**glutathione transferase (A0A3Q7GRY0) in Solanum lycopersicum**

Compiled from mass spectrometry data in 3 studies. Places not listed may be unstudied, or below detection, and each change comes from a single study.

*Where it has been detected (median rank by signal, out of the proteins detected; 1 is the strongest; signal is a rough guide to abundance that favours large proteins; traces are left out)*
* stamen	rank 540 of 2100 (1 study)
* leaf	rank 1000 of 2100 (1 study)

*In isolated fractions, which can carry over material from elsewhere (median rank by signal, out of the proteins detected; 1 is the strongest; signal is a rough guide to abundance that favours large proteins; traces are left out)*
* phloem exudate	rank 100 of 1900 (1 study)